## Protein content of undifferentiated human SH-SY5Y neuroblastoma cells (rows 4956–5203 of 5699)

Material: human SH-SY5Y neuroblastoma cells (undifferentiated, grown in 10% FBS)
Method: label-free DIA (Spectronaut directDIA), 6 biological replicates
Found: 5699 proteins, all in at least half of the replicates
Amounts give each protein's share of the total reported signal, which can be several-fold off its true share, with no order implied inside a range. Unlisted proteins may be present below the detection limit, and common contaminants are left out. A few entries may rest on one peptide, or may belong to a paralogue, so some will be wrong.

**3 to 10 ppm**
ABHD12
ABHD5
ACADS
ACSS2
ADAMTS9
AGRN
AKT2
ALAD
ALG5
ANAPC5
ANKZF1
ARAF
ARL8B
ASCC1
ATE1
ATG16L1
ATL3
ATM
AZI2
B3GALT6
BAIAP2
BCHE
BCL7A
BCL9
CAPN5
CAPN7
CASP7
CBWD1
CCDC134
CCDC93
CCNT1
CD2AP
CDKN1A
CENPP
CEPT1
CERS6
CERT1
CGREF1
CHCHD6
CHD7
CHPF
CKAP2
CLEC17A
CLMN
CLU
CMC1
COA5
COP1
CTBS
CTDNEP1
CYBC1
DCAKD
DMAC2L
DNAJC12
EHBP1L1
ELAPOR2
EMC3
EPAS1
EPHA2
EVL
EXOC6B
EYA3
FAM185A
FAT1
FBXO2
FKBP11
FRYL
GABARAP
GBA2
GFRA3
GLRX
GLT8D1
GNG7
GOLPH3L
GOSR2
GPR107
GRAMD1A
HEATR5B
HECTD4
HERC2
HOMER1
ICAM1
IGF1R
INTS7
ITFG1
ITPR1
ITSN2
JAGN1
JAK1
KATNB1
KDM1B
KDM3A
KIF22
KIF4A
KXD1
LAMA5
LGALSL
MAGI3
MARCHF5
MARVELD1
MBD1
MCC
MED1
MED12
METTL15
METTL16
MFAP2
Mgu
MIDEAS
MKLN1
MMGT1
MORC2
MOXD1
MRPS18C
MSH3
MSL1
MTMR1
MTMR14
MTPAP
MTRF1L
MYO1D
MYOM1
N4BP1
NAA35
NAA40
NAF1
NCOA7
NDFIP2
NDOR1
NEK7
NFATC2IP
NPTX2
NRP1
NUBPL
NUDT15
OS9
PAFAH2
PDLIM3
PDPK1
PDSS2
PIH1D1
PLAT
PLCD1
PLK1
PM20D2
PNPLA8
PODXL2
POLR2D
POMK
POMP
PPP1R11
PPP2R2D
PRR11
PRR12
PSD3
PTGR1
PTPRA
RAB27A
RBM15B
RBM24/RBM38
RBM33
RETREG3
RFX1
RFX5
RHBDD2
RHOBTB3
RILPL1
RIMOC1
RIOK2
RMDN3
RMI2
RND3
RNF138
ROBO1
ROCK1
RPP25L
RPUSD2
RRAS2
RRP36
RSL24D1
RTN4IP1
RUSF1
SAMD4B
SBF1
SCAMP2
SCO2
SDHC
SESTD1
SETDB1
SGPL1
SIRT2
SLC22A17
SLC25A12
SLC25A40
SLC39A7
SMC5
SMG5
SMG8
SNIP1
SPATA20
SPATS2
SPCS2
SPOP
SPPL2B
SPRY4
SRBD1
SSBP2
STARD3
STX1B
STX2
SUMF1
SUOX
SYT11
TANC1
TBX3
THAP12
TIMMDC1
TNFRSF10B
TPGS1
TPST1
TRABD
TRAF6
TRAFD1
TRAPPC10
TRAPPC9
TRIM26
TRIP11
TRMT1
TRMT11
TSPO
TTC8
TUBGCP4
TXNIP
TYSND1
UBE2F
UBR1
USP15
USP34
USP46
VARS2
WDR20
WDR35
WDR37
XPNPEP3
XXYLT1
ZC2HC1A
ZFYVE16
ZNF3